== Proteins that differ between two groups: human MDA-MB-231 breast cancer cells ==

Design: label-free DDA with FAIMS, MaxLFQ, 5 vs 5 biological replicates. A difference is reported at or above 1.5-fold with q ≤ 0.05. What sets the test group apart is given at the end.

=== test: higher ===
• Ferritin light chain (FTL)	4.1-fold, 5/5 agree
• Thymidine kinase, cytosolic (TK1)	3.6-fold, 5/5 agree
• Ubiquitin-conjugating enzyme E2 S (UBE2S)	3.1-fold, 5/5 agree
• Proline-rich protein 11 (PRR11)	2.9-fold, 5/5 agree
• Sperm-associated antigen 5 (SPAG5)	2.8-fold, 5/5 agree
• Uracil-DNA glycosylase (UNG)	2.5-fold, 5/5 agree
• Ribonucleoside-diphosphate reductase subunit M2 (RRM2)	2.4-fold, 5/5 agree
• Ferritin heavy chain (FTH1)	2.3-fold, 5/5 agree
• Protein diaphanous homolog 3 (DIAPH3)	2-fold, 5/5 agree
• Prolyl 3-hydroxylase 2 (P3H2)	2-fold, 5/5 agree
• DNA replication licensing factor MCM5 (MCM5)	2-fold, 5/5 agree
• Adipose-secreted signaling protein (ADISSP)	2-fold, 5/5 agree
• DNA replication licensing factor MCM4 (MCM4)	2-fold, 5/5 agree
• UL16-binding protein 2 (ULBP2/RAET1G/RAET1L)	1.9-fold, 4/4 agree
• Kinesin-like protein KIF20A (KIF20A)	1.9-fold, 5/5 agree
• Lymphokine-activated killer T-cell-originated protein kinase (PBK)	1.9-fold, 5/5 agree
• DNA replication licensing factor MCM7 (MCM7)	1.9-fold, 5/5 agree
• SHC SH2 domain-binding protein 1 (SHCBP1)	1.9-fold, 5/5 agree
• Pleckstrin homology-like domain family A member 2 (PHLDA2)	1.9-fold, 5/5 agree
• DNA replication licensing factor MCM6 (MCM6)	1.8-fold, 5/5 agree
• DNA replication licensing factor MCM2 (MCM2)	1.8-fold, 5/5 agree
• Kinesin-like protein KIF22 (KIF22)	1.8-fold, 5/5 agree
• Mitochondrial carrier homolog 1 (MTCH1)	1.8-fold, 5/5 agree
• V-type proton ATPase subunit S1 (ATP6AP1)	1.8-fold, 5/5 agree
• Interleukin-1 receptor-associated kinase 1 (IRAK1)	1.8-fold, 5/5 agree
• Alpha-2-macroglobulin receptor-associated protein (LRPAP1)	1.8-fold, 5/5 agree
• Thioredoxin-related transmembrane protein 2 (TMX2)	1.8-fold, 5/5 agree
• Condensin-2 complex subunit H2 (NCAPH2)	1.8-fold, 5/5 agree
• Membrane cofactor protein (CD46)	1.8-fold, 2/2 agree
• Condensin-2 complex subunit D3 (NCAPD3)	1.7-fold, 5/5 agree
• Protein SETSIP (SETSIP)	1.7-fold, 5/5 agree
• Unconventional myosin-XIX (MYO19)	1.7-fold, 5/5 agree
• DNA ligase 1 (LIG1)	1.7-fold, 5/5 agree
• DNA replication licensing factor MCM3 (MCM3)	1.7-fold, 5/5 agree
• Gem-associated protein 4 (GEMIN4)	1.7-fold, 5/5 agree
• Cartilage-associated protein (CRTAP)	1.7-fold, 5/5 agree
• Chloride channel CLIC-like protein 1 (CLCC1)	1.7-fold, 5/5 agree
• Tubulin beta-2A chain (TUBB2A)	1.7-fold, 5/5 agree
• Cytosolic 5'-nucleotidase 3A (NT5C3A)	1.7-fold, 2/2 agree
• Dolichyl pyrophosphate Glc1Man9GlcNAc2 alpha-1,3-glucosyltransferase (ALG8)	1.7-fold, 5/5 agree
• Condensin-2 complex subunit G2 (NCAPG2)	1.7-fold, 5/5 agree
• Pre-mRNA-splicing factor ATP-dependent RNA helicase PRP16 (DHX38)	1.6-fold, 5/5 agree
• Nucleotide triphosphate diphosphatase NUDT15 (NUDT15)	1.6-fold, 5/5 agree
• Alpha-mannosidase 2 (MAN2A1)	1.6-fold, 5/5 agree
• C1GALT1-specific chaperone 1 (C1GALT1C1)	1.6-fold, 3/3 agree
• Translationally-controlled tumor protein (TPT1)	1.6-fold, 5/5 agree
• tRNA-dihydrouridine(47) synthase [NAD(P)(+)]-like (DUS3L)	1.6-fold, 5/5 agree
• Cyclin-dependent kinase 2 (CDK2)	1.6-fold, 5/5 agree
• Spermidine synthase (SRM)	1.6-fold, 5/5 agree
• Equilibrative nucleoside transporter 1 (SLC29A1)	1.6-fold, 5/5 agree
• MHC class I polypeptide-related sequence A (MICA)	1.6-fold, 5/5 agree
• Non-histone chromosomal protein HMG-14 (HMGN1)	1.6-fold, 5/5 agree
• Transmembrane protein 245 (TMEM245)	1.6-fold, 5/5 agree
• Deoxyuridine 5'-triphosphate nucleotidohydrolase, mitochondrial (DUT)	1.6-fold, 5/5 agree
• Probable tRNA(His) guanylyltransferase (THG1L)	1.6-fold, 4/4 agree
• Protein regulator of cytokinesis 1 (PRC1)	1.6-fold, 5/5 agree
• ATP-binding cassette sub-family F member 2 (ABCF2)	1.6-fold, 5/5 agree
• Transmembrane protein 205 (TMEM205)	1.6-fold, 5/5 agree
• Lipase maturation factor 2 (LMF2)	1.6-fold, 5/5 agree
• N-acetylgalactosaminyltransferase 7 (GALNT7)	1.6-fold, 5/5 agree
• Calcium/calmodulin-dependent protein kinase type IV (CAMK4)	1.6-fold, 4/4 agree
• Sororin (CDCA5)	1.6-fold, 5/5 agree
• Anillin (ANLN)	1.6-fold, 5/5 agree
• Transforming acidic coiled-coil-containing protein 3 (TACC3)	1.6-fold, 5/5 agree
• AF4/FMR2 family member 4 (AFF4)	1.6-fold, 4/4 agree
• Protein RER1 (RER1)	1.6-fold, 5/5 agree
• DNA topoisomerase 2-alpha (TOP2A)	1.6-fold, 5/5 agree
• Dolichyl-diphosphooligosaccharide--protein glycosyltransferase subunit DAD1 (DAD1)	1.6-fold, 3/3 agree
• Prolyl 3-hydroxylase OGFOD1 (OGFOD1)	1.6-fold, 5/5 agree
• Elongation factor 1-gamma (EEF1G)	1.6-fold, 5/5 agree
• Protein phosphatase 1G (PPM1G)	1.6-fold, 5/5 agree
• Molybdopterin synthase catalytic subunit (MOCS2)	1.6-fold, 5/5 agree
• Putative lipid scramblase CLPTM1 (CLPTM1)	1.5-fold, 5/5 agree
• Eukaryotic translation initiation factor 3 subunit J (EIF3J)	1.5-fold, 5/5 agree
• Prolyl 3-hydroxylase 1 (P3H1)	1.5-fold, 5/5 agree
• Guanidinoacetate N-methyltransferase (GAMT)	1.5-fold, 4/4 agree
• Neurochondrin (NCDN)	1.5-fold, 5/5 agree
• Nucleolar and coiled-body phosphoprotein 1 (NOLC1)	1.5-fold, 5/5 agree
• DNA polymerase epsilon subunit 3 (POLE3)	1.5-fold, 5/5 agree
• Trans-Golgi network integral membrane protein 2 (TGOLN2)	1.5-fold, 5/5 agree
• Stomatin (STOM)	1.5-fold, 3/3 agree
• Intraflagellar transport protein 25 homolog (IFT25)	1.5-fold, 5/5 agree
• Succinyl-CoA:3-ketoacid coenzyme A transferase 1, mitochondrial (OXCT1)	1.5-fold, 5/5 agree
• ADP-ribosylation factor 4 (ARF4)	1.5-fold, 5/5 agree
• Alpha-1,3-mannosyl-glycoprotein 2-beta-N-acetylglucosaminyltransferase (MGAT1)	1.5-fold, 4/4 agree
• DNA (cytosine-5)-methyltransferase 1 (DNMT1)	1.5-fold, 5/5 agree
• Large proline-rich protein BAG6 (BAG6)	1.5-fold, 5/5 agree
• Cytosolic Fe-S cluster assembly factor NUBP2 (NUBP2)	1.5-fold, 2/2 agree
• Importin-4 (IPO4)	1.5-fold, 5/5 agree

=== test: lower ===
• Ribosomal L1 domain-containing protein 1 (RSL1D1)	31-fold, 4/4 agree
• Polymerase delta-interacting protein 3 (POLDIP3)	5.9-fold, 3/3 agree
• Kinesin-like protein KIFC1 (KIFC1)	5.8-fold, 3/3 agree
• Probable ATP-dependent RNA helicase DDX27 (DDX27)	4.9-fold, 4/4 agree
• ATP-dependent RNA helicase DDX24 (DDX24)	4.7-fold, 5/5 agree
• Probable ATP-dependent RNA helicase DDX10 (DDX10)	4.3-fold, 2/2 agree
• Inactive tyrosine-protein kinase PRAG1 (PRAG1)	4.1-fold, 4/4 agree
• Guanine nucleotide-binding protein-like 3 (GNL3)	3.8-fold, 5/5 agree
• Matrix metalloproteinase-14 (MMP14)	3.8-fold, 2/2 agree
• RNA-binding protein PNO1 (PNO1)	3.8-fold, 3/3 agree
• ATPase family AAA domain-containing protein 2 (ATAD2)	3.6-fold, 4/4 agree
• Protein NDRG1 (NDRG1)	3.6-fold, 5/5 agree
• FYVE and coiled-coil domain-containing protein 1 (FYCO1)	3.3-fold, 4/4 agree
• Fibronectin type III domain-containing protein 3B (FNDC3B)	3.2-fold, 5/5 agree
• Mothers against decapentaplegic homolog 3 (SMAD3)	3-fold, 4/4 agree
• Bcl-2-like protein 1 (BCL2L1)	2.9-fold, 3/3 agree
• Pumilio homolog 3 (PUM3)	2.9-fold, 2/2 agree
• Bystin (BYSL)	2.8-fold, 5/5 agree
• Intercellular adhesion molecule 1 (ICAM1)	2.7-fold, 2/2 agree
• Periplakin (PPL)	2.5-fold, 4/4 agree
• Erbin (ERBIN)	2.5-fold, 5/5 agree
• Histone H1.2 (H1-2)	2.5-fold, 2/2 agree
• Chondroitin sulfate proteoglycan 4 (CSPG4)	2.4-fold, 3/3 agree
• CCAAT/enhancer-binding protein zeta (CEBPZ)	2.4-fold, 5/5 agree
• Interferon regulatory factor 2-binding protein 2 (IRF2BP2)	2.4-fold, 5/5 agree
• Pumilio homolog 1 (PUM1)	2.3-fold, 5/5 agree
• KH domain-containing RNA-binding protein QKI (QKI)	2.3-fold, 5/5 agree
• LIM domain-containing protein ajuba (AJUBA)	2.3-fold, 5/5 agree
• ATP-dependent RNA helicase DDX54 (DDX54)	2.3-fold, 4/4 agree
• Medium-chain acyl-CoA ligase ACSF2, mitochondrial (ACSF2)	2.3-fold, 3/3 agree
• Nucleolar protein 14 (NOP14)	2.2-fold, 3/3 agree
• Nucleolar protein 6 (NOL6)	2.2-fold, 3/3 agree
• Dedicator of cytokinesis protein 9 (DOCK9)	2.2-fold, 5/5 agree
• Ubiquitin-like FUBI-ribosomal protein eS30 fusion protein (FAU)	2.2-fold, 3/3 agree
• Nucleolar protein 16 (NOP16)	2.2-fold, 4/4 agree
• Myb-binding protein 1A (MYBBP1A)	2.1-fold, 5/5 agree
• Nucleolar MIF4G domain-containing protein 1 (NOM1)	2.1-fold, 3/3 agree
• Aurora kinase A (AURKA)	2.1-fold, 4/4 agree
• Ribosomal protein eS27-like (RPS27L)	2.1-fold, 3/3 agree
• Centromere protein F (CENPF)	2.1-fold, 5/5 agree
• Acyl-CoA 6-desaturase (FADS2)	2.1-fold, 3/3 agree
• Lysine-specific demethylase 3B (KDM3B)	2.1-fold, 5/5 agree
• Y-box-binding protein 3 (YBX3)	2-fold, 5/5 agree
• Tumor-associated calcium signal transducer 2 (TACSTD2)	2-fold, 5/5 agree
• Suppressor of SWI4 1 homolog (PPAN)	2-fold, 2/2 agree
• TNFAIP3-interacting protein 1 (TNIP1)	2-fold, 2/2 agree
• Neuropilin-1 (NRP1)	2-fold, 5/5 agree
• Probable ATP-dependent RNA helicase DDX5 (DDX5)	2-fold, 5/5 agree
• TATA element modulatory factor (TMF1)	2-fold, 4/4 agree
• Chloride intracellular channel protein 6 (CLIC6)	2-fold, 3/3 agree
• Sorting nexin-9 (SNX9)	1.9-fold, 3/3 agree
• PHD finger protein 3 (PHF3)	1.9-fold, 3/3 agree
• U3 small nucleolar RNA-associated protein 25 homolog (UTP25)	1.9-fold, 3/3 agree
• Laminin subunit alpha-5 (LAMA5)	1.9-fold, 4/4 agree
• U3 small nucleolar ribonucleoprotein protein MPP10 (MPHOSPH10)	1.9-fold, 2/2 agree
• Transcriptional repressor p66-beta (GATAD2B)	1.9-fold, 4/4 agree
• YTH domain-containing family protein 2 (YTHDF2)	1.9-fold, 2/2 agree
• Deubiquitinating protein VCPIP1 (VCPIP1)	1.9-fold, 5/5 agree
• Protein PALS1 (PALS1)	1.9-fold, 4/4 agree
• Rho guanine nucleotide exchange factor 28 (ARHGEF28)	1.9-fold, 5/5 agree
• Rho-related GTP-binding protein RhoF (RHOF)	1.9-fold, 4/4 agree
• Protein TANC2 (TANC2)	1.9-fold, 4/4 agree
• Transcriptional regulator QRICH1 (QRICH1)	1.9-fold, 5/5 agree
• Fatty acid synthase (FASN)	1.9-fold, 5/5 agree
• Prosaposin (PSAP)	1.9-fold, 5/5 agree
• Coiled-coil-helix-coiled-coil-helix domain-containing protein 2 (CHCHD2/CHCHD2P9)	1.8-fold, 5/5 agree
• Costars family protein ABRACL (ABRACL)	1.8-fold, 5/5 agree
• Probable rRNA-processing protein EBP2 (EBNA1BP2)	1.8-fold, 5/5 agree
• RRP12-like protein (RRP12)	1.8-fold, 5/5 agree
• Borealin (CDCA8)	1.8-fold, 2/2 agree
• Dimethyladenosine transferase (DIMT1)	1.8-fold, 4/4 agree
• Occludin (OCLN)	1.8-fold, 2/2 agree
• Putative heat shock protein HSP 90-beta 2 (HSP90AB2P)	1.8-fold, 4/4 agree
• mRNA decay activator protein ZFP36L1 (ZFP36L1)	1.8-fold, 3/3 agree
• Survival of motor neuron-related-splicing factor 30 (SMNDC1)	1.8-fold, 5/5 agree
• MOB kinase activator 3A (MOB3A)	1.8-fold, 2/2 agree
• Isopentenyl-diphosphate Delta-isomerase 1 (IDI1)	1.8-fold, 5/5 agree
• Y-box-binding protein 1 (YBX1)	1.8-fold, 5/5 agree
• A-kinase anchor protein 9 (AKAP9)	1.8-fold, 4/4 agree
• Ras GTPase-activating protein nGAP (RASAL2)	1.8-fold, 3/3 agree
• TP53-binding protein 1 (TP53BP1)	1.8-fold, 5/5 agree
• Asparagine synthetase [glutamine-hydrolyzing] (ASNS)	1.8-fold, 5/5 agree
• GDH/6PGL endoplasmic bifunctional protein (H6PD)	1.7-fold, 4/4 agree
• SNW domain-containing protein 1 (SNW1)	1.7-fold, 5/5 agree
• TBC1 domain family member 10A (TBC1D10A)	1.7-fold, 2/2 agree
• Pre-mRNA-splicing factor 38A (PRPF38A)	1.7-fold, 3/3 agree
• Protein S100-A16 (S100A16)	1.7-fold, 4/4 agree
• NF-kappa-B-repressing factor (NKRF)	1.7-fold, 4/4 agree
• Cystatin-C (CST3)	1.7-fold, 5/5 agree
• Gamma-interferon-inducible protein 16 (IFI16)	1.7-fold, 5/5 agree
• RILP-like protein 1 (RILPL1)	1.7-fold, 2/2 agree
• Nucleolar protein 10 (NOL10)	1.7-fold, 5/5 agree
• Histone H1.0 (H1-0)	1.7-fold, 5/5 agree
• Mannose-6-phosphate isomerase (MPI)	1.7-fold, 5/5 agree
• Phosphoserine phosphatase (PSPH)	1.7-fold, 5/5 agree
• Supervillin (SVIL)	1.7-fold, 5/5 agree
• Rho GTPase-activating protein 29 (ARHGAP29)	1.7-fold, 5/5 agree
• Protein S100-A10 (S100A10)	1.7-fold, 4/4 agree
• DNA-directed RNA polymerase I subunit RPA1 (POLR1A)	1.7-fold, 2/2 agree
• Desmoplakin (DSP)	1.7-fold, 5/5 agree
• Golgin subfamily A member 2 (GOLGA2)	1.7-fold, 5/5 agree
• Disks large-associated protein 4 (DLGAP4)	1.7-fold, 2/2 agree
• Ribosome biogenesis protein BRX1 homolog (BRIX1)	1.7-fold, 5/5 agree
• Bromodomain-containing protein 3 (BRD3)	1.7-fold, 3/3 agree
• Tensin-3 (TNS3)	1.7-fold, 5/5 agree
• Receptor-type tyrosine-protein phosphatase eta (PTPRJ)	1.7-fold, 5/5 agree
• Probable ATP-dependent RNA helicase DHX37 (DHX37)	1.7-fold, 2/2 agree
• Thymosin beta-10 (TMSB10)	1.7-fold, 3/3 agree
• Mevalonate kinase (MVK)	1.7-fold, 5/5 agree
• Testis-specific Y-encoded-like protein 5 (TSPYL5)	1.6-fold, 5/5 agree
• Agrin (AGRN)	1.6-fold, 5/5 agree
• Isocitrate dehydrogenase [NADP] cytoplasmic (IDH1)	1.6-fold, 5/5 agree
• Cystathionine gamma-lyase (CTH)	1.6-fold, 4/4 agree
• Neuroguidin (NGDN)	1.6-fold, 4/4 agree
• Protein SDA1 homolog (SDAD1)	1.6-fold, 3/3 agree
• Nicotinamide phosphoribosyltransferase (NAMPT)	1.6-fold, 5/5 agree
• ADP-ribose glycohydrolase MACROD1 (MACROD1)	1.6-fold, 3/3 agree
• Squalene synthase (FDFT1)	1.6-fold, 2/2 agree
• Vascular endothelial zinc finger 1 (VEZF1)	1.6-fold, 2/2 agree
• Abscission/NoCut checkpoint regulator (ZFYVE19)	1.6-fold, 2/2 agree
• Amyloid beta precursor like protein 2 (APLP2)	1.6-fold, 5/5 agree
• CTTNBP2 N-terminal-like protein (CTTNBP2NL)	1.6-fold, 2/2 agree
• MYND-type zinc finger-containing chromatin reader ZMYND8 (ZMYND8)	1.6-fold, 2/2 agree
• Paired amphipathic helix protein Sin3a (SIN3A)	1.6-fold, 5/5 agree
• GTP-binding protein 4 (GTPBP4)	1.6-fold, 5/5 agree
• Neural cell adhesion molecule L1 (L1CAM)	1.6-fold, 5/5 agree
• Cadherin-11 (CDH11)	1.6-fold, 4/4 agree
• Acetyl-coenzyme A synthetase, cytoplasmic (ACSS2)	1.6-fold, 4/4 agree
• WD repeat-containing protein 74 (WDR74)	1.6-fold, 5/5 agree
• Protein sprouty homolog 4 (SPRY4)	1.6-fold, 4/4 agree
• mRNA cap guanine-N(7) methyltransferase (RNMT)	1.6-fold, 5/5 agree
• 28S rRNA (cytosine-C(5))-methyltransferase (NSUN5)	1.6-fold, 5/5 agree
• A-kinase anchor protein 12 (AKAP12)	1.6-fold, 3/3 agree
• Synaptojanin-2 (SYNJ2)	1.6-fold, 5/5 agree
• NPC intracellular cholesterol transporter 1 (NPC1)	1.6-fold, 5/5 agree
• LIM domain-containing protein 1 (LIMD1)	1.6-fold, 5/5 agree
• Casein kinase I isoform gamma-3 (CSNK1G3/CSNK1G2/CSNK1G1)	1.6-fold, 2/2 agree
• Ribonucleoprotein PTB-binding 1 (RAVER1)	1.6-fold, 5/5 agree
• Microfibrillar-associated protein 1 (MFAP1)	1.6-fold, 5/5 agree
• Protocadherin Fat 1 (FAT1)	1.6-fold, 5/5 agree
• WW domain-containing adapter protein with coiled-coil (WAC)	1.6-fold, 4/4 agree
• GRB10-interacting GYF protein 2 (GIGYF2)	1.6-fold, 2/2 agree
• Coiled-coil domain-containing protein 12 (CCDC12)	1.6-fold, 3/3 agree
• Actin-binding protein WASF2 (WASF2)	1.5-fold, 5/5 agree
• Unconventional myosin-XVIIIa (MYO18A)	1.5-fold, 5/5 agree
• Actin nucleation-promoting factor WASL (WASL)	1.5-fold, 5/5 agree
• Transcription initiation factor TFIID subunit 7 (TAF7)	1.5-fold, 2/2 agree
• E3 ubiquitin-protein ligase HECTD1 (HECTD1)	1.5-fold, 5/5 agree
• Breast cancer anti-estrogen resistance protein 1 (BCAR1)	1.5-fold, 5/5 agree
• Protein S100-A2 (S100A2)	1.5-fold, 4/4 agree
• Rapamycin-insensitive companion of mTOR (RICTOR)	1.5-fold, 5/5 agree
• Zinc finger protein 638 (ZNF638)	1.5-fold, 5/5 agree
• Neurogenic locus notch homolog protein 2 (NOTCH2)	1.5-fold, 3/3 agree
• Keratin, type I cytoskeletal 19 (KRT19)	1.5-fold, 5/5 agree
• Peroxiredoxin-5, mitochondrial (PRDX5)	1.5-fold, 5/5 agree
• Kinesin-like protein KIF13B (KIF13B)	1.5-fold, 5/5 agree
• pre-rRNA 2'-O-ribose RNA methyltransferase FTSJ3 (FTSJ3)	1.5-fold, 5/5 agree
• Amyloid-beta precursor protein (APP)	1.5-fold, 3/3 agree
• Guanylate-binding protein 2 (GBP2)	1.5-fold, 4/4 agree
• Ubiquitin-associated protein 1 (UBAP1)	1.5-fold, 4/4 agree
• CAP-Gly domain-containing linker protein 2 (CLIP2)	1.5-fold, 4/4 agree
• Nipped-B-like protein (NIPBL)	1.5-fold, 4/4 agree
• Lymphocyte function-associated antigen 3 (CD58)	1.5-fold, 4/4 agree
• Phosphoenolpyruvate carboxykinase [GTP], mitochondrial (PCK2)	1.5-fold, 3/3 agree
• Rho-related GTP-binding protein RhoC (RHOC)	1.5-fold, 4/4 agree
• PDZ and LIM domain protein 4 (PDLIM4)	1.5-fold, 5/5 agree
• Ribosomal RNA processing protein 1 homolog A (RRP1)	1.5-fold, 5/5 agree
• Terminal uridylyltransferase 7 (TUT7)	1.5-fold, 2/2 agree
• Protein AHNAK2 (AHNAK2)	1.5-fold, 5/5 agree
• Protein transport protein Sec24D (SEC24D)	1.5-fold, 5/5 agree
• RNA binding protein fox-1 homolog 2 (RBFOX2)	1.5-fold, 2/2 agree
• Large ribosomal subunit protein uL29 (RPL35)	1.5-fold, 5/5 agree
• Neurabin-2 (PPP1R9B)	1.5-fold, 2/2 agree
• Ankyrin repeat domain-containing protein 17 (ANKRD17)	1.5-fold, 5/5 agree
• Epsin-2 (EPN2)	1.5-fold, 5/5 agree
• Sorcin (SRI)	1.5-fold, 5/5 agree
• CCN family member 1 (CCN1)	1.5-fold, 5/5 agree
• E3 ubiquitin-protein ligase SMURF2 (SMURF2)	1.5-fold, 5/5 agree
• Fos-related antigen 1 (FOSL1)	1.5-fold, 5/5 agree
• La-related protein 4 (LARP4)	1.5-fold, 4/4 agree
• Major vault protein (MVP)	1.5-fold, 5/5 agree

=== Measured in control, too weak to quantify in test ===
• Protein S100-A6 (S100A6)	4/5 replicates
• Membrane-associated guanylate kinase, WW and PDZ domain-containing protein 1 (MAGI1)	5/5 replicates
• Probable ATP-dependent RNA helicase DDX56 (DDX56)	5/5 replicates
• Periodic tryptophan protein 1 homolog (PWP1)	5/5 replicates
• Tensin-4 (TNS4)	5/5 replicates
• MKI67 FHA domain-interacting nucleolar phosphoprotein (NIFK)	5/5 replicates
• ERBB receptor feedback inhibitor 1 (ERRFI1)	5/5 replicates
• Nucleolar GTP-binding protein 2 (GNL2)	5/5 replicates
• Ribosome biogenesis protein NSA2 homolog (NSA2)	5/5 replicates
• Breast cancer anti-estrogen resistance protein 3 (BCAR3)	5/5 replicates
• Probable ribosome biogenesis protein RLP24 (RSL24D1)	4/5 replicates
• Ras-related protein Rab-2B (RAB2B)	4/5 replicates
• U3 small nucleolar RNA-associated protein 14 homolog A (UTP14A)	5/5 replicates
• Junctional adhesion molecule A (F11R)	5/5 replicates
• Dual specificity protein phosphatase 4 (DUSP4)	5/5 replicates

What differed: actinomycin D (18 h) vs untreated. MDA-MB-231 triple-negative breast cancer cells were treated for 18 hours with a low dose (0.05 µg/ml) of actinomycin D or left untreated. At this dose actinomycin D mainly intercalates into GC-rich ribosomal DNA and blocks transcription by RNA polymerase I, which shuts down ribosome biogenesis. It serves here as a reference inhibitor of ribosome production.

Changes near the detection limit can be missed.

Many of the proteins that fall are nucleolar ribosome biogenesis factors, including RSL1D1, DDX27, DDX24, DDX10, GNL3, PNO1, BYSL and PUM3, and NIFK, NSA2, RSL24D1 and UTP14A were not detected in treated cells. Rising proteins include ferritin chains and DNA replication factors (MCM2 and MCM4 to MCM7, RRM2, TK1).